## 5575105 40S ribosomal protein S15, Aedes aegypti [Q16PF7]

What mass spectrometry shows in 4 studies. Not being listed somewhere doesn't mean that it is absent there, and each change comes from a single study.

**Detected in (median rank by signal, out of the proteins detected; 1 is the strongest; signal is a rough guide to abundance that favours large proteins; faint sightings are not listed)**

midgut; rank 140 of 2900 (1 study)
adult female; rank 91 of 450 (1 study)
testis (Aedes aegypti with Wolbachia pipientis); rank 300 of 2400 (1 study)
Aag-2 cells; rank 290 of 1400 (1 study)
Aag-2 cells (Aedes aegypti with Chikungunya virus); rank 330 of 1300 (1 study)
embryo (Aedes aegypti with Wolbachia pipientis); rank 400 of 1000 (1 study)
larva; rank 600 of 860 (1 study)